## 1-acyl-sn-glycerol-3-phosphate acyltransferase (SLC1), Candida albicans

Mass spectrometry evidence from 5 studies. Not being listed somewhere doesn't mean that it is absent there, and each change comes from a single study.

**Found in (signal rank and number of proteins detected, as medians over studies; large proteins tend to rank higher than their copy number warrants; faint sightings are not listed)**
- cultured cells  no. 1500 of 3600 (3 studies, 720 to 1700)
- bone marrow-derived macrophages (Mus musculus with Candida albicans)  no. 4100 of 9300 (1 study)

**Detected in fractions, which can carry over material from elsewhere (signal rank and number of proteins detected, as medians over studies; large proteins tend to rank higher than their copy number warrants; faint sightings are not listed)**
- cultured cells, mitochondria  no. 590 of 2000 (1 study)